**ATG38, PtdIns3K complex I subunit atg38 in Saccharomyces cerevisiae**

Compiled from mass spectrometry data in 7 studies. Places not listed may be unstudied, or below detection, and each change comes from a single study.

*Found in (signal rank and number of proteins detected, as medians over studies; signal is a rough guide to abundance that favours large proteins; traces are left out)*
* cultured cells [#2700 of 4000 (2 studies, 2600 to 2800)]

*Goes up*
* Saccharomyces cerevisiae P1 strain colonies grown 4 days on GMA medium | whi2 deletion vs wild type | 1.6× (n=3)
* Saccharomyces cerevisiae P1 strain colonies grown 4 days on GMA medium | psr1 psr2 double deletion vs wild type | 1.8× (n=3)
* clarified lysate of Saccharomyces cerevisiae BY4742 cells from log-phase culture | desiccated and rehydrated soluble fraction vs total lysate | 1.5× (n=3)

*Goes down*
* wild-type Saccharomyces cerevisiae cells grown in SCD medium | tunicamycin (4 h) vs untreated | 2.4× (n=4)
* Saccharomyces cerevisiae cells | 2 h recovery vs YPE growth, wild type | 2× (n=3)
* Saccharomyces cerevisiae BY4741 yeast cells | spe1 deletion vs wild type, both under 6 h nitrogen starvation | quantified only in wild type (n=4)
* Saccharomyces cerevisiae W303-derived yeast cells | atg13 pho81 double deletion vs wild type, both under nitrogen starvation | quantified only in WT N-starved (n=3)